# Ppp4r2 (Protein phosphatase 4, regulatory subunit 2), Rattus norvegicus

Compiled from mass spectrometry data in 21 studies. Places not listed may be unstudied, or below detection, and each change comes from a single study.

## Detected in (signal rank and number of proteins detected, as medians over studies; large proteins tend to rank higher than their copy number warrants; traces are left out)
• heart primordium	no. 1400 of 7200 (1 study)
• primitive heart tube	no. 1700 of 7100 (1 study)
• PC12 cells	no. 1300 of 3900 (1 study)
• thymus	no. 1700 of 3800 (1 study)
• INS-1 cells	no. 2000 of 5000 (1 study)
• spermatids	no. 2000 of 4200 (1 study)
• oligodendrocyte precursor cells	no. 1900 of 3400 (1 study)
• astrocytes	no. 2000 of 3700 (1 study)
• spermatocytes	no. 2200 of 4300 (1 study)
• INS-1E cells	no. 3400 of 10000 (1 study)
• Sertoli cells	no. 2300 of 4400 (1 study)
• testis	no. 2600 of 5600 (1 study)
• R28 cells	no. 2500 of 4200 (1 study)
• bone marrow mesenchymal stromal cells	no. 3600 of 7300 (1 study)
• cardiomyocytes	no. 2700 of 4000 (3 studies, 1900 to 2900)
• neurointermediate lobe of pituitary	no. 3700 of 7400 (2 studies, 2600 to 4900)
• cultured neuronal cells	no. 3400 of 6300 (1 study)
• submandibular gland	no. 3000 of 4700 (1 study)
• NR8383 cells	no. 3600 of 6000 (1 study)
• frontal cortex	no. 4400 of 6700 (1 study)

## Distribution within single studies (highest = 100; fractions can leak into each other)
• fractions of INS-1E cells: whole 100, cytoplasm 99, membranes 85, nucleus 27

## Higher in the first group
• membrane-enriched fraction of rat L6 myoblast cell line differentiated into myotubes; 3 days of differentiation vs undifferentiated myoblasts: 1.4x (n=3)

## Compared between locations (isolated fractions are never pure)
• Rattus norvegicus INS-1E cells; nucleus vs total lysate: 3.9x lower (n=3)
• Rattus norvegicus; testis vs kidney: 3x higher (n=4)